# Drosophila melanogaster Synaptic plasticity regulator PANTS (Dmel\CG15908) [Q4QPU3]

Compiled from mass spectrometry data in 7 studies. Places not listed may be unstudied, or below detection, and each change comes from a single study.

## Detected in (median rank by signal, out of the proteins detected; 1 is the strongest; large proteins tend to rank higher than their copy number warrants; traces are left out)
* flight muscle [#1300 of 2200 (1 study)]
* larva [#2900 of 5100 (2 studies, 2500 to 3400)]
* head [#3300 of 5500 (2 studies, 2700 to 4000)]
* prepupa [#3900 of 6900 (1 study)]

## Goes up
* POLγ exonuclease-deficient mtDNA mutator vs tamas wild-type control, in fat body of third instar Drosophila melanogaster larvae: 1.6-fold (n=4)

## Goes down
* P. entomophila infection (16 h) vs uninfected, in dissected guts of adult female Drosophila melanogaster: 1.7-fold (n=5)
* salm knockdown vs wild type, in indirect flight muscles of adult Drosophila melanogaster: 2.7-fold (n=2)

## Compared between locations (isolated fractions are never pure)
* jump muscle vs flight muscle, in Drosophila melanogaster: 5.3-fold lower (n=2)